**Chlorocebus sabaeus NASP, Nuclear autoantigenic sperm protein [A0A0D9S7F7]**

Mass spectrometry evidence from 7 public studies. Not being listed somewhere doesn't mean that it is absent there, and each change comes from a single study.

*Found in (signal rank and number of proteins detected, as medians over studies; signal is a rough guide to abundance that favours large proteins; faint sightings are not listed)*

  Vero E6 cells (Chlorocebus sabaeus with Severe acute respiratory syndrome coronavirus 2) — #470 of 2000 (6 studies, 270 to 920)
  COS-7 cells — #1100 of 7900 (1 study)
  Vero E6 cells — #1300 of 5100 (2 studies, 850 to 1700)